# CRK4 CDPK-related kinase 4 in Arabidopsis thaliana

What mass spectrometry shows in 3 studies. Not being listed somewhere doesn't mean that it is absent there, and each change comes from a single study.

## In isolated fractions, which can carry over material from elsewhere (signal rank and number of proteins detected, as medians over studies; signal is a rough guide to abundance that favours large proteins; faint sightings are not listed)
cultured cells, clathrin-coated vesicles — rank 1000 of 3400 (1 study)

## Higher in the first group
leaves of 28-day-old Arabidopsis thaliana plants; pNHP1 line vs wild type: 5.9x (n=3)
leaves of 28-day-old Arabidopsis thaliana plants; pNHP2 line vs wild type: 6x (n=3)
Arabidopsis thaliana cell suspension cultures; light-grown vs dark-grown: 1.8x (n=4)